== 3-Hydroxyproline ==

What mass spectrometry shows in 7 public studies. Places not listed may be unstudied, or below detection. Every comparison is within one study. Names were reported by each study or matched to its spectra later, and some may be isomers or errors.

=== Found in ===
- blood plasma (Homo sapiens)  2 studies
- urine (Homo sapiens)  2 studies
- IMR-90 cells (Homo sapiens)  1 study
- bone marrow (Mus musculus)  1 study
- blood plasma (Mus musculus)  1 study

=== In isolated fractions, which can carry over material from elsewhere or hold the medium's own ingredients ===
- egg, polar extract (Apis mellifera)  1 study